== Protein content of bronchoalveolar lavage fluid from people with idiopathic pulmonary fibrosis [1-454 of 909] ==

Bronchoalveolar lavage washes the airways and alveoli with saline, and the cell-free fluid that is recovered samples the lung's lining fluid. These samples come from patients with idiopathic pulmonary fibrosis, a progressive scarring lung disease, and were collected by bronchoscopy for a biorepository. Patients with short and long survival after sampling are pooled here.

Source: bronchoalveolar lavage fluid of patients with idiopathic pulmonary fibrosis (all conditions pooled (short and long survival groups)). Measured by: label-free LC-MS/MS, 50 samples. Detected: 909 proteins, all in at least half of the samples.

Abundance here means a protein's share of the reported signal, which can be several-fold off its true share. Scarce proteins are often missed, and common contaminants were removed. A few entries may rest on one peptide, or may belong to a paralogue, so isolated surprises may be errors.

- ALB, Albumin; 500000 ppm
- IGHG1, Immunoglobulin heavy constant gamma 1; 100000 ppm
- IGHA1, Immunoglobulin heavy constant alpha 1; 75000 ppm
- TF, Serotransferrin; 36000 ppm
- IGLC2, Immunoglobulin lambda constant 2; 32000 ppm
- SERPINA1, Alpha-1-antitrypsin; 30000 ppm
- C3, Complement C3; 17000 ppm
- PIGR, Polymeric immunoglobulin receptor; 13000 ppm
- ORM1, Alpha-1-acid glycoprotein 1; 11000 ppm
- HPX, Hemopexin; 11000 ppm
- A2M, Alpha-2-macroglobulin; 11000 ppm
- HP, Haptoglobin; 7000 ppm
- IGKC, Immunoglobulin kappa constant; 5700 ppm
- ACTB, Actin, cytoplasmic 1; 5000 ppm
- CP, Ceruloplasmin; 4600 ppm
- IGHG3, Immunoglobulin heavy constant gamma 3; 4200 ppm
- C4A, Complement C4-A; 4100 ppm
- IGHM, Immunoglobulin heavy constant mu; 4100 ppm
- APOA1, Apolipoprotein A-I; 3900 ppm
- JCHAIN, Immunoglobulin J chain; 3800 ppm
- SFTPA2, Pulmonary surfactant-associated protein A2; 3700 ppm
- BPIFB1, BPI fold-containing family B member 1; 3100 ppm
- GC, Vitamin D-binding protein; 2700 ppm
- LGALS3BP, Galectin-3-binding protein; 2600 ppm
- IGHG2, Immunoglobulin heavy constant gamma 2; 2300 ppm
- SERPINA3, Alpha-1-antichymotrypsin; 2100 ppm
- FN1, Fibronectin; 2000 ppm
- IGKV2D-29, Immunoglobulin kappa variable 2D-29; 2000 ppm
- GSN, Gelsolin; 1900 ppm
- LTF, Lactotransferrin; 1800 ppm
- AHSG, Alpha-2-HS-glycoprotein; 1800 ppm
- B4E1Z4, Complement C2; 1800 ppm
- SERPINC1, Antithrombin-III; 1700 ppm
- IGKV3-7, Probable non-functional immunoglobulin kappa variable 3-7; 1600 ppm
- ITIH2, Inter-alpha-trypsin inhibitor heavy chain H2; 1600 ppm
- MUC5B, Mucin-5B; 1500 ppm
- HBB, Hemoglobin subunit beta; 1400 ppm
- IGLL5, Immunoglobulin lambda like polypeptide 5; 1400 ppm
- IGKV3-20, Immunoglobulin kappa variable 3-20; 1400 ppm
- ORM2, Alpha-1-acid glycoprotein 2; 1300 ppm
- FGG, Fibrinogen gamma chain; 1200 ppm
- SERPING1, Plasma protease C1 inhibitor; 1100 ppm
- IGLV8-61, Immunoglobulin lambda variable 8-61; 1100 ppm
- CAPS, Calcyphosin; 1000 ppm
- FGA, Fibrinogen alpha chain; 1000 ppm
- CFH, Complement factor H; 1000 ppm
- HBA1, Hemoglobin subunit alpha; 1000 ppm
- LYZ, Lysozyme C; 990 ppm
- SERPINA4, Kallistatin; 940 ppm
- LCP1, Plastin-2; 890 ppm
- KNG1, Kininogen-1; 870 ppm
- MSN, Moesin; 850 ppm
- IGKV3D-11, Immunoglobulin kappa variable 3D-11; 850 ppm
- ANXA5, Annexin A5; 850 ppm
- YWHAZ, 14-3-3 protein zeta/delta; 840 ppm
- MUC5AC, Mucin-5AC; 840 ppm
- S100A6, Protein S100-A6; 830 ppm
- ANXA2, Annexin; 830 ppm
- ITIH4, ITIH4 protein; 810 ppm
- AFM, Afamin; 780 ppm
- SCGB1A1, Uteroglobin; 780 ppm
- IGHV4-34, Immunoglobulin heavy variable 4-34; 720 ppm
- AZGP1, Zinc-alpha-2-glycoprotein; 720 ppm
- TTR, Transthyretin; 710 ppm
- PRDX1, Peroxiredoxin-1; 700 ppm
- HSP90AA1, Heat shock protein HSP 90-alpha; 690 ppm
- IGHG4, Immunoglobulin heavy constant gamma 4; 680 ppm
- MYL12A, Myosin light chain 12A; 670 ppm
- IGKV1-5, Immunoglobulin kappa variable 1-5; 670 ppm
- IGHA2, Immunoglobulin heavy constant alpha 2; 660 ppm
- ALDH1A1, Aldehyde dehydrogenase 1A1; 640 ppm
- A1BG, Alpha-1B-glycoprotein; 640 ppm
- AGT, Angiotensinogen; 630 ppm
- FGB, Fibrinogen beta chain; 620 ppm
- APOH, Beta-2-glycoprotein 1; 620 ppm
- APOA2, Apolipoprotein A-II; 590 ppm
- SFTPB, Pulmonary surfactant-associated protein B; 580 ppm
- APOA4, Apolipoprotein A-IV; 570 ppm
- IGLV3-10, Immunoglobulin lambda variable 3-10; 550 ppm
- IGLV1-51, Immunoglobulin lambda variable 1-51; 550 ppm
- NAPSA, Napsin-A; 540 ppm
- ENO1, Alpha-enolase; 540 ppm
- PKM, Pyruvate kinase; 540 ppm
- IGHV3-72, Immunoglobulin heavy variable 3-72; 540 ppm
- S100A8, Protein S100-A8; 530 ppm
- IGHV3-7, Immunoglobulin heavy variable 3-7; 530 ppm
- SERPINF1, Pigment epithelium-derived factor; 520 ppm
- TKT, Transketolase; 510 ppm
- LUM, Lumican; 500 ppm
- ANXA1, Annexin A1; 500 ppm
- SFTPD, Pulmonary surfactant-associated protein D; 470 ppm
- IGHV4-28, Immunoglobulin heavy variable 4-28; 460 ppm
- ITIH1, Inter-alpha-trypsin inhibitor heavy chain H1; 450 ppm
- TXN, Thioredoxin; 450 ppm
- C7, Complement component C7; 440 ppm
- IGHV1OR15-1, Immunoglobulin heavy variable 1/OR15-1 (non-functional); 430 ppm
- C5, Complement C5; 400 ppm
- LRG1, Leucine-rich alpha-2-glycoprotein; 400 ppm
- HSPA8, Heat shock cognate 71 kDa protein; 400 ppm
- PRDX5, Peroxiredoxin-5, mitochondrial; 390 ppm
- GTF2IRD2, GTF2I repeat domain containing 2; 380 ppm
- ACTC1, Actin, alpha cardiac muscle 1; 380 ppm
- ICAM1, Intercellular adhesion molecule 1; 380 ppm
- RBP4, Retinol-binding protein 4; 370 ppm
- F2, Prothrombin; 370 ppm
- TUBB4B, Tubulin beta-4B chain; 350 ppm
- YWHAG, 14-3-3 protein gamma; 350 ppm
- TUBA1A, Tubulin alpha-1A chain; 340 ppm
- A0A0J9YY99, Ig-like domain-containing protein; 340 ppm
- HSPA1B, Heat shock 70 kDa protein 1B; 330 ppm
- A0A2R8Y3M9, Complement factor I; 320 ppm
- S100A11, Protein S100-A11; 310 ppm
- IGLV3-27, Immunoglobulin lambda variable 3-27; 310 ppm
- MUC1, Mucin-1; 300 ppm
- PGK1, Phosphoglycerate kinase 1; 300 ppm
- SERPINB1, Leukocyte elastase inhibitor; 300 ppm
- SERPINF2, Alpha-2-antiplasmin; 290 ppm
- FTL, Ferritin light chain; 290 ppm
- PLG, Plasminogen; 280 ppm
- IGKV4-1, Immunoglobulin kappa variable 4-1; 280 ppm
- TPI1, Triosephosphate isomerase; 280 ppm
- EEF1A1, Elongation factor 1-alpha 1; 280 ppm
- LTA4H, Leukotriene A-4 hydrolase; 270 ppm
- IGLV7-46, Immunoglobulin lambda variable 7-46; 270 ppm
- VIM, Vimentin; 270 ppm
- APOE, Apolipoprotein E; 270 ppm
- MPO, Myeloperoxidase; 260 ppm
- SELENBP1, Methanethiol oxidase; 250 ppm
- A0A1B0GU03, Peptidase A1 domain-containing protein; 250 ppm
- HRG, Histidine-rich glycoprotein; 240 ppm
- S100A9, Protein S100-A9; 240 ppm
- CLU, Clusterin; 240 ppm
- GSTA1, Glutathione S-transferase A1; 240 ppm
- FCGBP, Fc gamma binding protein; 230 ppm
- IGLV1-47, Immunoglobulin lambda variable 1-47; 230 ppm
- SERPINA6, Corticosteroid-binding globulin; 230 ppm
- CAPG, Macrophage-capping protein; 220 ppm
- AMBP, Protein AMBP; 220 ppm
- ACTN4, Alpha-actinin-4; 220 ppm
- YWHAE, 14-3-3 protein epsilon; 210 ppm
- VTN, Vitronectin; 210 ppm
- C9, Complement component C9; 210 ppm
- C4BPA, C4b-binding protein alpha chain; 210 ppm
- IGKJ4, Immunoglobulin kappa joining 4; 210 ppm
- RPS27A, Ubiquitin-ribosomal protein eS31 fusion protein; 210 ppm
- APOB, Apolipoprotein B-100; 210 ppm
- NPC2, NPC intracellular cholesterol transporter 2; 200 ppm
- CD44, CD44 antigen; 200 ppm
- GSTP1, Glutathione S-transferase P; 200 ppm
- GAPDH, Glyceraldehyde-3-phosphate dehydrogenase; 200 ppm
- LCN2, Lipocalin 2; 200 ppm
- ANXA3, Annexin A3; 200 ppm
- A0A0G2JRQ6, Ig-like domain-containing protein; 200 ppm
- CALM2, Calmodulin 2; 190 ppm
- TALDO1, Transaldolase; 190 ppm
- AMY1A, Alpha-amylase 1A; 190 ppm
- MRC1, Macrophage mannose receptor 1; 180 ppm
- ALDH3A1, Aldehyde dehydrogenase, dimeric NADP-preferring; 180 ppm
- IGHV2-70D, Immunoglobulin heavy variable 2-70D; 180 ppm
- DMBT1, Deleted in malignant brain tumors 1 protein; 170 ppm
- TMEM198, Transmembrane protein 198; 170 ppm
- FABP5, Fatty acid-binding protein 5; 170 ppm
- GDI2, Rab GDP dissociation inhibitor beta; 170 ppm
- ZSWIM9, Uncharacterized protein ZSWIM9; 170 ppm
- ELANE, Neutrophil elastase; 170 ppm
- IGLV3-19, Immunoglobulin lambda variable 3-19; 160 ppm
- EZR, Ezrin; 160 ppm
- FBP1, Fructose-1,6-bisphosphatase 1; 160 ppm
- IGKV2D-24, Probable non-functional immunoglobulin kappa variable 2D-24; 160 ppm
- TPPP3, Tubulin polymerization-promoting protein family member 3; 160 ppm
- APCS, Serum amyloid P-component; 160 ppm
- SERPIND1, Heparin cofactor 2; 160 ppm
- EEF2, Elongation factor 2; 160 ppm
- GPI, Glucose-6-phosphate isomerase; 160 ppm
- B2M, Beta-2-microglobulin; 150 ppm
- LDHA, L-lactate dehydrogenase A chain; 150 ppm
- PFN1, Profilin-1; 150 ppm
- FLNA, Filamin-A; 140 ppm
- QSOX1, Sulfhydryl oxidase 1; 140 ppm
- IGKV3D-20, Immunoglobulin kappa variable 3D-20; 140 ppm
- IGHV1-2, Immunoglobulin heavy variable 1-2; 140 ppm
- DPP4, Dipeptidyl peptidase 4; 140 ppm
- IGHV1-69, Immunoglobulin heavy variable 1-69; 140 ppm
- HSP90AB1, Heat shock protein HSP 90-beta; 130 ppm
- CD163, Scavenger receptor cysteine-rich type 1 protein M130; 130 ppm
- IGLV4-69, Immunoglobulin lambda variable 4-69; 130 ppm
- SERPINA7, Thyroxine-binding globulin; 130 ppm
- IGHV3-9, Immunoglobulin heavy variable 3-9; 130 ppm
- GSTO1, Glutathione S-transferase omega-1; 120 ppm
- HNRNPA2B1, Heterogeneous nuclear ribonucleoproteins A2/B1; 120 ppm
- APOD, Apolipoprotein D; 120 ppm
- PPIA, Peptidyl-prolyl cis-trans isomerase A; 120 ppm
- MYH9, Myosin heavy chain 9; 120 ppm
- C8A, Complement C8 alpha chain; 120 ppm
- ALDH2, Aldehyde dehydrogenase, mitochondrial; 110 ppm
- CTSH, Cathepsin H; 110 ppm
- MDH1, Malate dehydrogenase; 110 ppm
- EFEMP1, EGF-containing fibulin-like extracellular matrix protein 1; 110 ppm
- LDHB, L-lactate dehydrogenase; 110 ppm
- ARHGDIB, Rho GDP-dissociation inhibitor 2; 110 ppm
- ALDOA, Fructose-bisphosphate aldolase; 110 ppm
- TGM2, Protein-glutamine gamma-glutamyltransferase 2; 110 ppm
- FTH1, Ferritin heavy chain; 110 ppm
- CAP1, Adenylyl cyclase-associated protein 1; 110 ppm
- IGHV3OR16-9, Immunoglobulin heavy variable 3/OR16-9 (non-functional); 110 ppm
- IGLC7, Immunoglobulin lambda constant 7; 110 ppm
- H2BC15, Histone H2B; 110 ppm
- C1S, Complement C1s subcomponent; 110 ppm
- MYL6, Myosin light chain 6; 100 ppm
- FBLN1, Fibulin-1; 100 ppm
- CA1, Carbonic anhydrase 1; 100 ppm
- PGD, 6-phosphogluconate dehydrogenase, decarboxylating; 100 ppm
- IGHV3-15, Immunoglobulin heavy variable 3-15; 100 ppm
- IGHV5-51, Immunoglobulin heavy variable 5-51; 100 ppm
- EPS8L2, EPS8 like 2; 100 ppm
- CAT, Catalase; 100 ppm
- FABP4, Fatty acid-binding protein, adipocyte; 100 ppm
- IDH1, Isocitrate dehydrogenase [NADP] cytoplasmic; 100 ppm
- YWHAB, 14-3-3 protein beta/alpha; 100 ppm
- SLC34A2, Sodium-dependent phosphate transport protein 2B; 99 ppm
- CLIC1, Chloride intracellular channel protein 1; 99 ppm
- COG5, Conserved oligomeric Golgi complex subunit 5; 98 ppm
- IGHV3-49, Immunoglobulin heavy variable 3-49; 97 ppm
- TAGLN2, Transgelin-2; 97 ppm
- SCGB3A1, Secretoglobin family 3A member 1; 96 ppm
- CNDP2, Cytosolic non-specific dipeptidase; 93 ppm
- COTL1, Coactosin-like protein; 88 ppm
- GPRC5A, Retinoic acid-induced protein 3; 86 ppm
- PGAM1, Phosphoglycerate mutase 1; 84 ppm
- SLPI, Antileukoproteinase; 83 ppm
- PROS1, Protein S; 82 ppm
- ATRN, Attractin; 81 ppm
- H4C1, Histone H4; 81 ppm
- IGLV3-9, Immunoglobulin lambda variable 3-9; 79 ppm
- ZG16B, Pancreatic adenocarcinoma up-regulated factor; 78 ppm
- C6, Complement component C6; 76 ppm
- WDR1, WD repeat domain 1; 73 ppm
- VCP, Transitional endoplasmic reticulum ATPase; 73 ppm
- PARK7, Parkinson disease protein 7; 73 ppm
- EIF5A, Eukaryotic translation initiation factor 5A; 72 ppm
- PIWIL2, Piwi-like protein 2; 71 ppm
- CLEC3B, Tetranectin; 71 ppm
- KIAA0825, KIAA0825; 70 ppm
- CD63, CD63 antigen; 69 ppm
- S100A4, Protein S100-A4; 69 ppm
- LASP1, LIM and SH3 domain protein 1; 69 ppm
- NPEPPS, Aminopeptidase; 68 ppm
- S100P, Protein S100-P; 67 ppm
- RNASE1, Ribonuclease pancreatic; 65 ppm
- C4B, Complement C4-B; 63 ppm
- IGKV3D-15, Immunoglobulin kappa variable 3D-15; 62 ppm
- IGHV3-38-3, Probable non-functional immunoglobulin heavy variable 3-38-3; 62 ppm
- KRT8, Keratin, type II cytoskeletal 8; 61 ppm
- PTMA, Prothymosin alpha; 61 ppm
- TBCA, Tubulin-specific chaperone A; 61 ppm
- IGLV2-11, Immunoglobulin lambda variable 2-11; 60 ppm
- CFL1, Cofilin 1; 60 ppm
- CDC42, Cell division control protein 42 homolog; 60 ppm
- TYMP, Thymidine phosphorylase; 60 ppm
- SOD1, Superoxide dismutase [Cu-Zn]; 58 ppm
- LGALS1, Galectin-1; 57 ppm
- AKR1B1, Aldo-keto reductase family 1 member B1; 57 ppm
- PRDX2, Peroxiredoxin-2; 57 ppm
- IGLV9-49, Immunoglobulin lambda variable 9-49; 56 ppm
- FCN3, Ficolin-3; 56 ppm
- F12, Coagulation factor XII; 55 ppm
- YWHAH, 14-3-3 protein eta; 55 ppm
- CALR, Calreticulin; 54 ppm
- PGLYRP2, N-acetylmuramoyl-L-alanine amidase; 54 ppm
- IQGAP1, Ras GTPase-activating-like protein IQGAP1; 54 ppm
- CORO1C, Coronin-1C; 53 ppm
- RAB1A, Ras-related protein Rab-1A; 52 ppm
- CRTAC1, Cartilage acidic protein 1; 52 ppm
- TGFBI, Transforming growth factor-beta-induced protein ig-h3; 52 ppm
- C8B, Complement C8 beta chain; 51 ppm
- H0YAC1, Plasma kallikrein; 51 ppm
- PRDX6, Peroxiredoxin-6; 50 ppm
- LEG1, Protein LEG1 homolog; 49 ppm
- CSTB, Cystatin-B; 49 ppm
- UGDH, UDP-glucose 6-dehydrogenase; 49 ppm
- APOC1, Apolipoprotein C-I; 48 ppm
- GNB2, Guanine nucleotide-binding protein G(I)/G(S)/G(T) subunit beta-2; 47 ppm
- MSLN, Mesothelin; 47 ppm
- P4HB, Protein disulfide-isomerase; 47 ppm
- IGHV3-64D, Immunoglobulin heavy variable 3-64D; 46 ppm
- HLA-DRA, HLA class II histocompatibility antigen, DR alpha chain; 45 ppm
- PON1, Serum paraoxonase/arylesterase 1; 45 ppm
- AKR1A1, Aldo-keto reductase family 1 member A1; 45 ppm
- C1QA, Complement C1q subcomponent subunit A; 43 ppm
- NCL, Nucleolin; 43 ppm
- IGKV1-6, Immunoglobulin kappa variable 1-6; 43 ppm
- CORO1A, Coronin-1A; 41 ppm
- DCN, Decorin; 41 ppm
- C1R, Complement C1r; 41 ppm
- VSIG4, V-set and immunoglobulin domain-containing protein 4; 41 ppm
- PSMA6, Proteasome subunit alpha type; 41 ppm
- C2, Complement C2; 41 ppm
- RNH1, Ribonuclease inhibitor; 41 ppm
- BLVRB, Flavin reductase (NADPH); 41 ppm
- ANXA6, Annexin A6; 41 ppm
- ARPC2, Actin-related protein 2/3 complex subunit 2; 40 ppm
- AHCY, Adenosylhomocysteinase; 40 ppm
- RAP1B, Ras-related protein Rap-1b; 40 ppm
- SH3BGRL3, SH3 domain-binding glutamic acid-rich-like protein 3; 39 ppm
- RNPEP, Aminopeptidase B; 37 ppm
- CAPN1, Calpain-1 catalytic subunit; 37 ppm
- ALCAM, CD166 antigen; 37 ppm
- VCL, Vinculin; 37 ppm
- ADH1B, All-trans-retinol dehydrogenase [NAD(+)] ADH1B; 37 ppm
- C1QB, Complement C1q B chain; 36 ppm
- TLN1, Talin-1; 36 ppm
- C1QC, Complement C1q subcomponent subunit C; 36 ppm
- IGKV1D-39, Immunoglobulin kappa variable 1D-39; 36 ppm
- PLXDC2, Plexin domain-containing protein 2; 36 ppm
- PSMB9, Proteasome subunit beta type-9; 35 ppm
- DPYSL2, Dihydropyrimidinase like 2; 35 ppm
- ANXA4, Annexin A4; 35 ppm
- PSMA5, Proteasome subunit alpha type-5; 35 ppm
- ASAH1, Acid ceramidase; 35 ppm
- CAPZA1, F-actin-capping protein subunit alpha-1; 34 ppm
- ALPL, Alkaline phosphatase, tissue-nonspecific isozyme; 34 ppm
- LAP3, Cytosol aminopeptidase; 34 ppm
- SRI, Sorcin; 33 ppm
- CAPN2, Calpain-2 catalytic subunit; 33 ppm
- IGHD, Immunoglobulin heavy constant delta; 33 ppm
- SSB, Lupus La protein; 33 ppm
- C8G, Complement component C8 gamma chain; 32 ppm
- DSTN, Destrin; 32 ppm
- ITGAM, Integrin alpha-M; 32 ppm
- PGM1, Phosphoglucomutase 1; 32 ppm
- IGLV2-23, Immunoglobulin lambda variable 2-23; 31 ppm
- MUC16, Mucin-16; 30 ppm
- YWHAQ, 14-3-3 protein theta; 30 ppm
- COMP, Cartilage oligomeric matrix protein; 30 ppm
- LGALS3, Galectin-3; 30 ppm
- AKR1C1, Aldo-keto reductase family 1 member C1; 29 ppm
- SCPEP1, Carboxypeptidase; 29 ppm
- CEACAM6, Cell adhesion molecule CEACAM6; 29 ppm
- PSMA1, Proteasome subunit alpha type-1; 28 ppm
- IGLV10-54, Immunoglobulin lambda variable 10-54; 28 ppm
- HLA-DRB1, HLA class II histocompatibility antigen, DRB1 beta chain; 28 ppm
- ARHGDIA, Rho GDP-dissociation inhibitor 1; 28 ppm
- SFN, 14-3-3 protein sigma; 28 ppm
- HSPA5, Endoplasmic reticulum chaperone BiP; 28 ppm
- ANPEP, Aminopeptidase N; 27 ppm
- CTSB, Cathepsin B; 27 ppm
- CLTC, Clathrin heavy chain; 27 ppm
- LMNA, Lamin A/C; 27 ppm
- CES1, Liver carboxylesterase 1; 27 ppm
- ACTR2, Actin-related protein 2; 27 ppm
- AK1, Adenylate kinase isoenzyme 1; 26 ppm
- H2AC4, Histone H2A type 1-B/E; 26 ppm
- PEPD, Peptidase D; 26 ppm
- GPX3, Glutathione peroxidase 3; 26 ppm
- IGHV3-43, Immunoglobulin heavy variable 3-43; 26 ppm
- KCTD12, BTB/POZ domain-containing protein KCTD12; 26 ppm
- IGLV1-40, Immunoglobulin lambda variable 1-40; 26 ppm
- CAST, Calpastatin; 26 ppm
- ACLY, ATP-citrate synthase; 26 ppm
- TIMP1, Metalloproteinase inhibitor 1; 26 ppm
- PRTN3, Myeloblastin; 26 ppm
- RAN, GTP-binding nuclear protein Ran; 25 ppm
- CHI3L1, Chitinase-3-like protein 1; 24 ppm
- CLIC6, Chloride intracellular channel protein 6; 24 ppm
- SERPINB6, Serpin family B member 6; 24 ppm
- ACTR3, Actin-related protein 3; 23 ppm
- NUDC, Nuclear migration protein nudC; 23 ppm
- CFHR1, Complement factor H-related protein 1; 23 ppm
- GOLM1, Golgi membrane protein 1; 23 ppm
- IGHV3OR15-7, Immunoglobulin heavy variable 3/OR15-7 (pseudogene); 23 ppm
- IGKV1D-33, Immunoglobulin kappa variable 1D-33; 23 ppm
- DDAH1, N(G),N(G)-dimethylarginine dimethylaminohydrolase 1; 22 ppm
- RHOA, Transforming protein RhoA; 22 ppm
- PSMA4, Proteasome subunit alpha type-4; 22 ppm
- EFHD2, EF-hand domain-containing protein D2; 22 ppm
- PEBP4, Phosphatidylethanolamine-binding protein 4; 22 ppm
- ACTN1, Actinin alpha 1; 22 ppm
- HSP90B1, Heat shock protein 90 beta family member 1; 21 ppm
- IGLV5-45, Immunoglobulin lambda variable 5-45; 21 ppm
- DBI, Diazepam binding inhibitor, acyl-CoA binding protein; 21 ppm
- TPM4, Tropomyosin 4; 21 ppm
- CRISP3, Cysteine rich secretory protein 3; 21 ppm
- PDIA3, Protein disulfide-isomerase; 21 ppm
- ARPC3, Actin-related protein 2/3 complex subunit 3; 20 ppm
- ALDH9A1, 4-trimethylaminobutyraldehyde dehydrogenase; 20 ppm
- DEFA1, Neutrophil defensin 1; 20 ppm
- CPPED1, Serine/threonine-protein phosphatase CPPED1; 20 ppm
- ANXA7, Annexin A7; 20 ppm
- HSPB1, Heat shock protein beta-1; 20 ppm
- ABHD14B, Putative protein-lysine deacylase ABHD14B; 20 ppm
- GLOD4, Glyoxalase domain-containing protein 4; 20 ppm
- PRR4, Proline-rich protein 4; 20 ppm
- EIF4A1, Eukaryotic initiation factor 4A-I; 20 ppm
- TARDBP, TAR DNA-binding protein 43; 19 ppm
- IGLV4-60, Immunoglobulin lambda variable 4-60; 19 ppm
- ARF4, ADP-ribosylation factor 4; 19 ppm
- VASP, Vasodilator-stimulated phosphoprotein; 18 ppm
- UBA1, Ubiquitin-like modifier-activating enzyme 1; 18 ppm
- IGKV6D-21, Immunoglobulin kappa variable 6D-21; 18 ppm
- GSTM3, Glutathione S-transferase Mu 3; 18 ppm
- HABP2, Factor VII-activating protease; 18 ppm
- FABP3, Fatty acid-binding protein, heart; 17 ppm
- WARS1, Tryptophan--tRNA ligase, cytoplasmic; 17 ppm
- PDXK, Pyridoxal kinase; 17 ppm
- TXNRD1, Thioredoxin reductase 1, cytoplasmic; 17 ppm
- EPX, Eosinophil peroxidase; 17 ppm
- RACK1, Small ribosomal subunit protein RACK1; 17 ppm
- PPP2CA, Serine/threonine-protein phosphatase; 17 ppm
- KRT19, Keratin, type I cytoskeletal 19; 16 ppm
- ALDH3B1, Aldehyde dehydrogenase family 3 member B1; 16 ppm
- HLA-B, HLA class I histocompatibility antigen, B alpha chain; 16 ppm
- MIF, Macrophage migration inhibitory factor; 16 ppm
- CHIT1, Chitotriosidase-1; 15 ppm
- PLTP, Phospholipid transfer protein; 15 ppm
- ADH7, All-trans-retinol dehydrogenase [NAD(+)] ADH7; 15 ppm
- NQO1, NAD(P)H dehydrogenase [quinone] 1; 15 ppm
- TNC, Tenascin; 15 ppm
- PTGR1, Prostaglandin reductase 1; 15 ppm
- MMP9, Matrix metalloproteinase-9; 15 ppm
- SLC44A4, Choline transporter-like protein 4; 15 ppm
- CST3, Cystatin-C; 15 ppm
- FDPS, Farnesyl pyrophosphate synthase; 14 ppm
- HBG2, Hemoglobin subunit gamma-2; 14 ppm
- IL6ST, Interleukin-6 receptor subunit beta; 14 ppm
- CAPZB, F-actin-capping protein subunit beta; 14 ppm
- SPINT1, Kunitz-type protease inhibitor 1; 13 ppm
- ITIH3, Inter-alpha-trypsin inhibitor heavy chain 3; 13 ppm
- CD59, CD59 glycoprotein; 13 ppm
- PSMB3, Proteasome subunit beta type-3; 13 ppm
- CMPK1, UMP-CMP kinase; 13 ppm
- ASL, Argininosuccinate lyase; 13 ppm
- CPN2, Carboxypeptidase N subunit 2; 13 ppm
- PSMA3, Proteasome subunit alpha type-3; 13 ppm
- CDC37, Hsp90 co-chaperone Cdc37; 13 ppm
- PSMB2, Proteasome subunit beta type-2; 13 ppm
- OLFM4, Olfactomedin-4; 12 ppm
- TPT1, Tumor protein, translationally-controlled 1; 12 ppm
- PSME1, Proteasome activator complex subunit 1; 12 ppm
- RECQL5, RecQ like helicase 5; 12 ppm
- BTD, Biotinidase; 12 ppm
- STOM, Stomatin; 12 ppm
- PDIA4, Protein disulfide-isomerase A4; 12 ppm
- CAPNS1, Calpain small subunit 1; 12 ppm
- CTSZ, Cathepsin Z; 12 ppm
- HSPA4, Heat shock 70 kDa protein 4; 11 ppm
- SELENOP, Selenoprotein P; 11 ppm
- AHNAK, Neuroblast differentiation-associated protein AHNAK; 11 ppm
- PZP, Pregnancy zone protein; 11 ppm
- NHERF1, Na(+)/H(+) exchange regulatory cofactor NHE-RF1; 11 ppm
- RDX, Radixin; 11 ppm
- NAP1L4, Nucleosome assembly protein 1 like 4; 11 ppm
- PLS3, Plastin-3; 11 ppm
- BASP1, Brain acid soluble protein 1; 11 ppm
- NME1-NME2, Nucleoside diphosphate kinase; 11 ppm

Plasma proteins such as albumin, immunoglobulin G, transferrin and alpha-1-antitrypsin lead the list, which is typical of lavage fluid because serum proteins leak across the alveolar–capillary barrier. Markers of the lung's own secretions also rank high, including the secretory IgA machinery (IgA heavy chain, J chain and the polymeric immunoglobulin receptor), surfactant protein A2, BPIFB1 and mucin-5B. Granule proteins such as lactotransferrin and lysozyme are also detected.